Title: Plasmodium falciparum Uncharacterized protein (PF3D7_1331200)

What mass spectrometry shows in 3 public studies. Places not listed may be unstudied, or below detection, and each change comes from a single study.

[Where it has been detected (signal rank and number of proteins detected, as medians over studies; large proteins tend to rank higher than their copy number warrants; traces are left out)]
cultured cells | no. 1800 of 3800 (2 studies, 1300 to 2300)
gametocytes | no. 2300 of 4300 (1 study)
asexual blood stage (Plasmodium falciparum with Homo sapiens) | no. 3500 of 5900 (1 study)